## Escherichia coli biofilm metabolites at 0.25% versus 0.01% magnesium sulfate

Escherichia coli was grown for 72 h at 30°C in colony-forming antigen medium, a casamino acid and yeast extract broth, to form mature biofilms. The medium was supplemented with magnesium sulfate at different concentrations, and washed biofilm cells were extracted with cold methanol and acetonitrile for targeted LC-MS/MS in positive ion mode. Magnesium is a cofactor for many enzymes and helps stabilise the lipopolysaccharide of the outer membrane, and the study asked whether it changes how biofilms form.

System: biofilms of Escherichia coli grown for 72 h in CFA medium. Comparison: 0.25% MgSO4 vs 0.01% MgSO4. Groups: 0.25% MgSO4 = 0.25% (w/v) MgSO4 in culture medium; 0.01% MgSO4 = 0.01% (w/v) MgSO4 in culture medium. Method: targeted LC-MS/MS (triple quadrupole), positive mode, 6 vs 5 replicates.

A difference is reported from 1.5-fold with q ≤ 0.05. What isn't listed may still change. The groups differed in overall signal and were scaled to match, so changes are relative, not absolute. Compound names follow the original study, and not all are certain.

Of 77 compounds compared, 8 were higher and 15 lower in “0.25% MgSO4” than in “0.01% MgSO4”.

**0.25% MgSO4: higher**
Name,Fold,Consistent replicates,q
Glutathione disulfide,19-fold,6/6,0.0009
Glutathione,5-fold,6/6,0.02
Pyridoxal 5'-phosphate,2.7-fold,6/6,0.003
Thiamine,2.6-fold,6/6,0.0007
Stearic acid,2.6-fold,6/6,0.003
Histidine,2.1-fold,6/6,0.009
Phosphoenolpyruvic acid,2.1-fold,6/6,0.001
Glutamic acid,2-fold,6/6,0.002

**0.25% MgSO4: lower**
Name,Fold,Consistent replicates,q
Inosine,13-fold,6/6,0.0003
Adenosine,12-fold,6/6,0.0003
2'-Deoxyadenosine,8.3-fold,6/6,0.003
Adenine,4.3-fold,6/6,7e-06
Hypoxanthine,3.2-fold,6/6,0.02
Dephospho-CoA,3-fold,6/6,0.003
Tryptophan,2.6-fold,6/6,0.0003
dGMP,2-fold,6/6,0.009
Cytidine,1.9-fold,6/6,0.01
5-Dodecenoic acid,1.8-fold,6/6,0.03
Uracil,1.8-fold,6/6,0.02
Guanidoacetic acid,1.6-fold,6/6,0.02
Valine,1.6-fold,6/6,0.02
Pyridoxal,1.5-fold,6/6,0.02
Thymine,1.5-fold,6/6,0.04

Reduced and oxidised glutathione rise the most, together with the vitamin-derived cofactors pyridoxal 5'-phosphate and thiamine. On the other side, purine salvage intermediates fall together: inosine, adenosine, 2'-deoxyadenosine, adenine and hypoxanthine. Magnesium may also change how much biofilm forms, so some shifts could partly reflect the growth state of the cells collected.